**Carm1 (Histone-arginine methyltransferase CARM1) in Mus musculus**

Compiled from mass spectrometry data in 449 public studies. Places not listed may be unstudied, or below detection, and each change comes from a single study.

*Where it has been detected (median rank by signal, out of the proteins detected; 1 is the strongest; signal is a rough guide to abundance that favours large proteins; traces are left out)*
• retinal progenitor cells  #650 of 4700 (1 study)
• head  #770 of 5800 (1 study)
• somites  #900 of 7500 (1 study)
• reticulocytes  #520 of 2000 (1 study)
• anterior presomitic mesoderm  #1000 of 7500 (1 study)
• neocortex  #860 of 5100 (1 study)
• posterior presomitic mesoderm  #1000 of 7400 (1 study)
• lung adenocarcinoma cells  #970 of 5500 (1 study)
• neural progenitor cells  #900 of 4600 (2 studies, 840 to 960)
• tail tendon  #690 of 2300 (1 study)
• embryo head  #1300 of 7400 (1 study)
• tenocytes  #1300 of 6200 (1 study)
• cortical astrocytes  #1300 of 6500 (1 study)
• N9 microglia  #1300 of 6300 (1 study)
• neuroblastoma tumor  #1600 of 8200 (2 studies, 1100 to 2000)
• gastruloids  #1200 of 5000 (1 study)
• pancreatic epithelial cells  #1300 of 5400 (1 study)
• muscle satellite cells  #920 of 2700 (1 study)
• lymph node T cells  #1500 of 7000 (1 study)
• lung fibroblasts  #1600 of 7100 (1 study)
• spinal cord stem cell cultures  #1300 of 4900 (1 study)
• cardiac outflow tract  #1600 of 6200 (1 study)
• CLU177 cells  #1300 of 4100 (1 study)
• mini-oocytes  #1500 of 6000 (1 study)
• Th2 cells  #1700 of 7200 (2 studies, 630 to 2800)
• activated B cells  #1800 of 7800 (2 studies, 1700 to 1900)
• preCFU-E bone marrow progenitors  #1400 of 4400 (1 study)
• LLC cells  #1500 of 5500 (1 study)
• embryonic stem cells  #1500 of 4900 (26 studies, middle half 1200 to 2000)
• Ba/F3 cells  #1500 of 4900 (3 studies, 1000 to 1900)
• activated T cells  #990 of 2300 (1 study)
• pancreatic cancer organoids  #1500 of 5100 (1 study)
• small cell lung cancer cells  #1600 of 5700 (1 study)
• MH22a cells  #1700 of 6300 (1 study)
• NIH-3T3 cells  #1500 of 4900 (7 studies, 1300 to 3700)
• NSC-34 cells  #1700 of 6300 (1 study)
• preMegE bone marrow progenitors  #1400 of 4200 (1 study)
• Pfa1 cells  #1400 of 4100 (1 study)
• Pfa1 embryonic fibroblasts  #1200 of 2800 (1 study)
• skin fibroblasts  #1700 of 5400 (1 study)
• blood progenitor cells  #2100 of 8300 (1 study)
• blood myeloid cells  #1800 of 6000 (1 study)
• embryo  #1700 of 5400 (2 studies, 770 to 2600)
• embryonic cerebral cortex  #1800 of 6200 (2 studies, 1200 to 2500)
• IMG microglial cells  #2000 of 7700 (2 studies, 2000 to 2100)
• forepaw  #1400 of 3500 (1 study)
• cortical neurons  #1800 of 5800 (6 studies, 1300 to 2500)
• γδT17 cells  #1900 of 6100 (1 study)
• T-cell blasts  #1500 of 4100 (1 study)
• B16-F10 cells  #2100 of 7400 (1 study)
• hippocampal CA pyramidal cell layer  #1500 of 3800 (1 study)
• primary neurons  #2300 of 9200 (1 study)
• activated CD4+ T cells  #1700 of 4600 (2 studies, 1500 to 1900)
• 3T3-L1 adipocytes  #1300 of 3000 (1 study)
• rectus femoris muscle  #1300 of 2700 (1 study)
• CD8+ T cells  #2000 of 6700 (12 studies, middle half 1600 to 2500)
• bone marrow  #2200 of 7600 (2 studies, 1900 to 2500)
• Hoxb8 progenitor cells  #1700 of 4800 (1 study)
• T cells  #2100 of 6800 (2 studies, 1900 to 2200)
• hematopoietic progenitor cells  #2100 of 6600 (1 study)
• spinal cord  #1900 of 5400 (2 studies, 1500 to 2200)
• midbrain  #1800 of 5100 (1 study)
• LM3 cells  #2000 of 5800 (1 study)
• activated splenocytes  #1800 of 5000 (1 study)
• full-grown oocytes  #1600 of 3800 (2 studies, 1300 to 1900)
• Hepa 1-6 cells  #2000 of 6100 (2 studies, 1400 to 2700)
• Th17 cells  #1800 of 4600 (2 studies, 1600 to 1900)
• C2C12 myoblasts  #1100 of 1700 (1 study)
• embryonic fibroblasts  #1800 of 5000 (25 studies, middle half 1300 to 2100)
• pericytes  #1900 of 5000 (1 study)
• colon  #2400 of 8200 (4 studies, 1400 to 3700)
• ML-1 cells  #2200 of 7000 (1 study)
• fibroblasts  #2100 of 6400 (2 studies, 1800 to 2500)
• AML12 cells  #2000 of 5800 (2 studies, 1700 to 2400)
• cytotoxic T cells  #2200 of 6600 (5 studies, 1800 to 2500)
• soleus muscle  #1900 of 5000 (3 studies, 1700 to 3300)
• colon (Mus musculus with Citrobacter rodentium)  #1900 of 4700 (1 study)
• spleen T cells  #1600 of 3300 (1 study)
• mammary tumor cells  #1400 of 2700 (1 study)
• forebrain excitatory neurons  #1900 of 4700 (1 study)
• podocytes  #2400 of 7400 (1 study)
• neural stem cells  #1800 of 4000 (3 studies, 920 to 1900)
• dentate gyrus  #1900 of 4700 (1 study)
• naive CD4+ T cells  #1800 of 4200 (2 studies, 1600 to 2000)
• BV-2 cells  #2300 of 6200 (3 studies, 2100 to 3800)
• iKras PDAC cells  #2100 of 5100 (1 study)
• C2C12 cells  #2300 of 6100 (2 studies, 1800 to 2700)
• diaphragm  #2300 of 6100 (1 study)
• thalamus  #2800 of 8800 (1 study)
• forebrain  #2600 of 7600 (1 study)
• muscle stem cells  #2300 of 5900 (2 studies, 1700 to 2800)
• nucleus accumbens  #2200 of 5400 (1 study)
• peritoneal mast cells  #2000 of 4700 (1 study)
• lymph node fibroblastic reticular cells  #1600 of 2800 (1 study)
• hepatoma cells  #2800 of 8600 (1 study)
• cancer-associated fibroblasts  #2200 of 5500 (1 study)
• calvarial osteoblasts  #2100 of 4800 (1 study)
• hippocampal neurons  #2600 of 7300 (2 studies, 2300 to 2800)
• dentate gyrus granule cell layer  #1800 of 3700 (1 study)
• pluripotent stem cells  #2500 of 7000 (1 study)
• spleen  #2600 of 7500 (9 studies, middle half 2000 to 3300)
• blastocyst  #2100 of 5100 (2 studies, 2000 to 2300)
• ovary  #2500 of 6900 (2 studies, 2200 to 2900)
• lens  #1700 of 3100 (2 studies, 1400 to 2000)
• pancreatic cancer cells  #2600 of 7100 (1 study)
• late 2-cell embryo  #2200 of 5200 (2 studies, 1700 to 2700)
• late 1-cell embryo  #2200 of 5200 (2 studies, 1800 to 2600)
• cortical neurons (Mus musculus with West Nile virus)  #2200 of 4800 (1 study)
• MII oocytes  #2300 of 5200 (2 studies, 2000 to 2600)
• lens fiber cells  #1500 of 2300 (1 study)
• thoracic aorta  #2800 of 7900 (1 study)
• NCU10K cells  #1900 of 3600 (1 study)
• natural killer cells  #2200 of 4600 (1 study)
• hypothalamus  #2600 of 6700 (4 studies, 1800 to 3100)
• quadriceps muscle  #2200 of 4700 (2 studies, 2000 to 2400)
• ileum  #2600 of 6100 (1 study)
• gastrocnemius muscle  #2100 of 4100 (3 studies, 2100 to 2600)
• pancreatic islets  #3000 of 8400 (3 studies, 2700 to 4800)
• cortical cultures (Mus musculus with Human alphaherpesvirus 1)  #2100 of 4100 (1 study)
• corpus callosum  #2400 of 5100 (2 studies, 1300 to 3400)
• 8-cell embryo  #2100 of 3900 (2 studies, 1600 to 2600)
• cortical cultures  #2200 of 4200 (1 study)
• B cells  #2800 of 6800 (2 studies, 2700 to 2800)
• CD4+ T cells  #2800 of 7100 (7 studies, 2200 to 3800)
• bEnd.3 cells  #2500 of 5300 (2 studies, 2400 to 2500)
• primary myoblasts  #2400 of 5000 (2 studies, 1900 to 2900)
• Paneth cells  #2300 of 4600 (1 study)
• oocytes  #2000 of 3700 (3 studies, 2000 to 3100)
• morula  #2200 of 4300 (2 studies, 1800 to 2600)
• cortex  #2500 of 5400 (2 studies, 2400 to 2700)
• right atrium  #2500 of 5500 (2 studies, 2400 to 2600)
• tibialis anterior muscle  #1900 of 3000 (1 study)
• pre-B cells  #1900 of 3000 (2 studies, 1800 to 1900)
• MutuDC cells  #2700 of 6400 (1 study)
• C2C12 myotubes  #2500 of 5400 (2 studies, 2000 to 3000)
• BMA3.1A7 cells  #2600 of 5500 (1 study)
• cerebral cortex  #2600 of 5800 (10 studies, middle half 2400 to 3000)
• RAW264.7 cells  #2500 of 5300 (3 studies, 1500 to 3600)
• proximal colon  #2700 of 5900 (1 study)
• distal colon  #2700 of 6000 (1 study)
• heart left ventricle  #2500 of 5000 (3 studies, 1700 to 2600)
• inhibitory forebrain neurons  #2100 of 3800 (1 study)
• sciatic nerve  #2900 of 7000 (3 studies, 2400 to 3000)
• intestinal organoids  #2500 of 5300 (2 studies, 2300 to 2800)
• lineage-negative bone marrow cells  #2200 of 4000 (1 study)
• immortalized macrophages  #2500 of 4900 (1 study)
• stomach  #3100 of 7700 (3 studies, 3000 to 4100)
• immortalized bone marrow-derived macrophages  #2400 of 4800 (4 studies, 1900 to 3800)
• B16 cells  #2700 of 5600 (1 study)
• lung tumor  #2500 of 5000 (2 studies, 2500 to 2600)
• reprogrammed hepatocytes  #2200 of 3800 (1 study)
• Paneth cells (Mus musculus with Salmonella enterica)  #2400 of 4600 (1 study)
• MEF cells  #2600 of 5100 (1 study)
• skeletal muscle  #2200 of 3700 (8 studies, middle half 1800 to 2300)
• mIMCD-3 cells  #2600 of 5100 (2 studies, 2000 to 3100)
• induced regulatory T cells  #2200 of 3800 (1 study)
• lung  #3000 of 6800 (10 studies, middle half 2800 to 3700)
• brain  #2800 of 5900 (30 studies, middle half 2300 to 3200)
• left atrium  #2700 of 5300 (2 studies, 2600 to 2700)
• aorta  #2400 of 4400 (3 studies, 2200 to 2500)
• MIN6 cells  #3400 of 8300 (1 study)
• preosteoclasts  #2800 of 5600 (1 study)
• glomeruli  #3700 of 9700 (1 study)
• paw skin  #3100 of 6900 (2 studies, 2700 to 3600)
• prefrontal cortex  #2800 of 5600 (4 studies, 2600 to 3000)
• visceral adipose tissue  #3500 of 8700 (1 study)
• small intestine  #3100 of 6900 (1 study)
• microglia  #3000 of 6300 (7 studies, 1300 to 5100)
• marginal zone B cells  #2700 of 4900 (1 study)
• splenic marginal zone B cells  #2700 of 4900 (1 study)
• cultured microglia  #3200 of 7000 (1 study)
• CGR8 cells  #3000 of 6000 (1 study)
• gastric epithelial cells  #2500 of 4400 (1 study)
• cortico-hippocampal neurons  #2400 of 3800 (1 study)
• heart  #2700 of 4800 (14 studies, middle half 2400 to 2700)
• dorsal root ganglion  #3400 of 7900 (3 studies, 3000 to 3500)
• back skin  #2300 of 3600 (1 study)
• thymus  #3500 of 7900 (2 studies, 2800 to 4100)
• hippocampus  #2700 of 5000 (27 studies, middle half 2300 to 3100)
• astrocytes  #3200 of 6800 (2 studies, 2500 to 3900)
• striatum  #3100 of 6100 (6 studies, 1700 to 3700)
• kidney medullary cells  #2600 of 4200 (1 study)
• colon epithelial cells  #3300 of 6800 (3 studies, 1000 to 3400)
• right ventricle  #2800 of 4900 (2 studies, 2700 to 2900)
• liver endothelial cells  #2600 of 4100 (1 study)
• naive CD8+ T cells  #2800 of 4700 (2 studies)
• large intestine  #3500 of 7300 (1 study)
• splenic red pulp macrophages  #3300 of 6400 (1 study)
• muscle  #2400 of 3500 (1 study)
• spinal cord neural stem cells  #3000 of 5400 (1 study)
• kidney glomerulus  #3900 of 8800 (1 study)
• frontal cortex  #3000 of 5400 (2 studies, 3000 to 3100)
• kidney  #3300 of 6300 (10 studies, middle half 2800 to 4300)
• left ventricle  #2900 of 5000 (2 studies, 2600 to 3300)
• liver  #3200 of 6000 (33 studies, middle half 3000 to 3600)
• spleen B cells  #3200 of 5900 (2 studies, 3200 to 3300)
• spinal cord macrophages  #3900 of 8400 (1 study)
• bone marrow monocytes  #2800 of 4200 (1 study)
• subcutaneous adipose tissue  #4000 of 8700 (1 study)
• adipose tissue  #3400 of 6500 (1 study)
• cardiomyocytes  #3200 of 5800 (2 studies, 2700 to 3800)
• AML cells  #3200 of 5600 (1 study)
• gonadal adipose tissue  #3500 of 6400 (1 study)
• intestine  #3500 of 6200 (2 studies, 2700 to 4300)
• peritoneal macrophages  #3700 of 6800 (1 study)
• GT1-7 cells  #2900 of 4200 (1 study)
• retina  #3700 of 6700 (4 studies, 3200 to 4500)
• cerebellum  #3700 of 6700 (4 studies, 3400 to 4000)
• brown adipose tissue  #3100 of 4700 (5 studies, 2000 to 3700)
• liver sinusoidal endothelial cells  #3700 of 6500 (1 study)
• peritoneal exudate cells  #3100 of 4700 (1 study)
• bone marrow-derived macrophages  #3700 of 6300 (5 studies, 3200 to 4300)
• subcutaneous white adipose tissue  #3700 of 6100 (3 studies, 3600 to 3900)
• testis  #4400 of 8600 (3 studies, 3000 to 4600)
• Neuro-2a cells  #4100 of 7200 (2 studies, 3400 to 4700)
• pancreas  #4100 of 7400 (2 studies, 4000 to 4300)
• spermatogonia  #4400 of 7300 (1 study)
• J774A.1 cells  #4100 of 5900 (1 study)
• intestinal epithelial cells  #4700 of 7300 (1 study)
• round spermatids  #4700 of 7000 (1 study)

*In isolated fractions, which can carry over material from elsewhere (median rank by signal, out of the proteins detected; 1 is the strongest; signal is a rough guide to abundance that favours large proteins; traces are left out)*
• Engelbreth-Holm-Swarm sarcoma, extracellular matrix  #270 of 1600 (1 study)
• mesothelial cells, cytosol  #560 of 4200 (1 study)
• brain endothelial cells, extracellular vesicles  #780 of 4900 (1 study)
• stem cells, chromatin  #750 of 4300 (1 study)
• small intestinal epithelial cells, cytosol  #860 of 4900 (1 study)
• cortical neuron neurites, neurites  #1100 of 4500 (1 study)
• heart left ventricle, soluble fraction  #1100 of 3800 (1 study)
• embryonic stem cells, chromatin  #1400 of 5700 (2 studies, 980 to 1900)
• bone marrow, cytoplasm  #1700 of 8000 (1 study)
• hippocampus, cytosol  #1800 of 7800 (1 study)
• C2C12 cells, cytoplasm  #1700 of 6900 (1 study)
• cortical neuron soma, soma  #1600 of 5800 (1 study)
• cerebral cortex, cytosol  #1900 of 8200 (1 study)

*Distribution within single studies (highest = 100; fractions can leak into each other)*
• right atrium 100, left atrium 73, right ventricle 46, left ventricle 24
• brain 100, kidney 59, liver 55
• BV-2 cells 100, microglia 51, cultured microglia 44
• bone marrow 100, skeletal muscle 94, brain 82, spleen 82, down to kidney 27
• fractions of neural stem cells: cytosol 100, whole 65, nucleus 14
• fractions of 4T1 cells: large extracellular vesicles 100, 2800 g pellet 98, small extracellular vesicles 94, blebbisomes 59, down to motile vesicles 17

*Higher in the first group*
• LPS + IL-4 stimulation vs naive, in primary B cells from mouse lymph nodes, activated in culture: 1.5× (n=3)
• activated vs naive, in primary B cells from mouse lymph nodes: 2.8× (n=3)
• LPS and IL-4 (24 h) vs naive, in CD19+ B cells sorted from lymph nodes of adult C57BL/6 mice: 1.9× (n=3)
• anti-CD40 (40 h) vs naive, in B cells purified from lymph nodes of adult C57BL/6 mice: 1.7× (n=3)
• anti-CD40 + IL-4 (40 h) vs naive, in B cells purified from lymph nodes of adult C57BL/6 mice: 2.2× (n=3)
• anti-IgM (40 h) vs naive, in B cells purified from lymph nodes of adult C57BL/6 mice: 2.4× (n=3)
• anti-IgM + anti-CD40 (40 h) vs naive, in B cells purified from lymph nodes of adult C57BL/6 mice: 2.9× (n=3); this study has 2 more such comparisons
• mTOR inhibitor (5 days) vs normal E4.5, in single pre-implantation mouse embryos: 1.8× (n=4)
• CD3/CD28 stimulation for 48 h vs not stimulated, Foxk1 knockout, in CD8+ T cells from wild-type mice: 2.1× (n=4)
• DSS colitis day 80 vs healthy, in decellularized extracellular matrix of colon from mice: 2.7× (n=5)
• 72 h of epiblast-like cell induction vs untreated, in mouse embryonic stem cells (E14TG2a) differentiated towards epiblast-like cells: 2× (n=4)
• serum/LIF steady state vs 2iL ground state, in mouse E14Tg2a embryonic stem cells: 1.6× (n=3)
• 120 h vs 0 h, in mouse embryonic stem cell-derived gastruloids: 1.5× (n=3)
• zygotene vs leptotene spermatocytes, in sorted male germ cells from mouse testis: 3.1× (n=3)

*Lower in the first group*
• Myc knockout vs control, in splenic follicular B cells from mice, sorted and activated in culture with anti-IgM and IL-4 for 24 h: 1.6× (n=3)
• quizartinib (24 h) vs untreated, in mouse Ba/F3 cells expressing FLT3-ITD with the insertion in the tyrosine kinase domain: 1.5× (n=4)
• 4 weeks vs 1 week of age, in brain of C57BL/6J mice: 1.6× (n=9)
• CRM12 C. rodentium-attached cells (6 dpi) vs uninfected, in EpCAM+ colonic epithelial cells sorted from distal colon of C57BL/6 mice: 1.3× (n=3)
• CYLD-deficient vs wild-type, day 3 of reprogramming, in mouse embryonic fibroblasts and early iPSC colonies during reprogramming with Yamanaka factors: 1.9× (n=3)
• CYLD-deficient vs wild-type, day 4 of reprogramming, in mouse embryonic fibroblasts and early iPSC colonies during reprogramming with Yamanaka factors: 1.6× (n=3)
• day 4 neutrophils vs day 0 progenitors, control cells, in neutrophils differentiated from mouse Hoxb8 cells for 4 days vs mouse Hoxb8 cell-derived progenitors, before differentiation: 4.5× (n=3)
• 4 weeks vs 1 week of age, in kidney of C57BL/6J mice: 2× (n=10)
• 32 °C vs 37 °C, both in 350 mOsm/l medium, in quiescent primary lung fibroblasts from mice, grown to confluence in culture: 1.5× (n=2)
• IL-4 vs untreated, in cultured primary mouse mast cells: 1.6× (n=4)
• IgE and IL-4 vs untreated, in cultured primary mouse mast cells: 2.6× (n=4)
• IL-4 and IL-33 vs untreated, in cultured primary mouse mast cells: 2.2× (n=4)
• IgE, IL-4 and IL-33 vs untreated, in cultured primary mouse mast cells: 1.6× (n=4)
• osmotic stress (sucrose 450 mosm/L, 24 h) vs control medium, both mock transfected, in mouse embryonic fibroblast (MEF) cells: 2.1× (n=5)
• osmotic stress (sucrose 450 mosm/L, 24 h) vs control medium, both Bpgm knockdown, in mouse embryonic fibroblast (MEF) cells: 2.3× (n=5)
• dietary restriction vs ad libitum feeding, in small intestinal crypts of young mice: 1.6× (n=4)

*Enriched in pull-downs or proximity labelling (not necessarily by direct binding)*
• anti-ARID1A pull-down vs IgG control pull-down, in immunoprecipitates from mouse embryonic stem cells: 220× (n=2)
• anti-ARID1A pull-down vs rabbit IgG control, in anti-ARID1A pull-downs from mouse embryonic stem cells vs anti-rabbit IgG pull-downs from mouse embryonic stem cells: 2.3× (n=3)
• anti-NCAPH2 antibody pull-down vs rabbit IgG control, in anti-NCAPH2 antibody (Bethyl A302-276A) pull-downs from mouse E14 embryonic stem cells: 87× (n=4)
• TET1 pull-down from wild-type cells vs Tet1 knockout cells, in anti-TET1 ChIP-MS pull-downs from mouse embryonic stem cells grown in serum plus LIF: 9.6× (n=3)
• PROX1 pull-down vs IgG control, with benzonase, in benzonase-treated chromatin immunoprecipitates from formaldehyde-crosslinked liver of C57BL/6N mice: quantified only in PROX1 (n=4)
• APEX2 labeling vs APEX2-negative control, in streptavidin pull-downs from striatum of adult mice with APEX2 expressed in dopaminergic neurons: quantified only in Str APEX2 (n=4)

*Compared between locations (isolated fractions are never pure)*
• MoVes vs small EVs, in extracellular vesicles from mouse 4T1 breast cancer cells: 5.1× lower (n=3)
• MoVes vs large EVs, in extracellular vesicles from mouse 4T1 breast cancer cells: 7× lower (n=3)
• isolated brain endothelial cells vs full brain tissue, in Mus musculus: 2.9× lower (n=4)
• cerebellum vs frontal cortex, in Mus musculus: 1.5× lower (n=8)
• kidney vs brain, in Mus musculus: 1.7× lower (n=2)
• kidney vs brain, in Mus musculus: 1.5× lower (n=2)
• kidney vs liver, ZT7, in Mus musculus nuclear extract: 1.6× lower (n=3)
• left atrium vs left ventricle, in heart tissue of mice: 3× higher (n=3)
• liver vs brain, in Mus musculus: 1.8× lower (n=2)
• liver vs brain, in Mus musculus: 1.3× lower (n=2)
• nucleus vs whole cell input, in mouse neural stem cells: 4.2× lower (n=4)
• nucleus vs cytosol, in mouse neural stem cells: 6.7× lower (n=4)
• right atrium vs right ventricle, in heart tissue of mice: 1.9× higher (n=3)
• TIS vs parental cell lysate, in Mus musculus T-cell blasts: 4.5× lower (n=3)
• exosomes vs parental cell lysate, in Mus musculus T-cell blasts: 3.8× lower (n=3)
• TIS vs parental cell lysate, in Mus musculus T-cell blasts: 3.8× lower (n=3)
• exosomes vs parental cell lysate, in Mus musculus T-cell blasts: 1.7× lower (n=3)